**Creb3l2 Cyclic AMP-responsive element-binding protein 3-like protein 2, Mus musculus**

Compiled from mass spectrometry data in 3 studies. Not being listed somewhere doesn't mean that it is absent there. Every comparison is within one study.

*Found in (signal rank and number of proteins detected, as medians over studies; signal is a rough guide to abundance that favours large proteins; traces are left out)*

• MIN6 cells [no. 4900 of 8300 (1 study)]

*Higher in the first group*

• 6-AN/Cys@ZIF-8 (24 h) vs untreated — mouse Hepa1-6 hepatoma cells — 1.7x (n=4)

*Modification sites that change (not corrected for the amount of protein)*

• S191 phosphorylation (Q8BH52): chronic insulin vs untreated, both insulin-stimulated — mouse 3T3-L1 adipocytes differentiated in culture — 2.2x higher (n=4)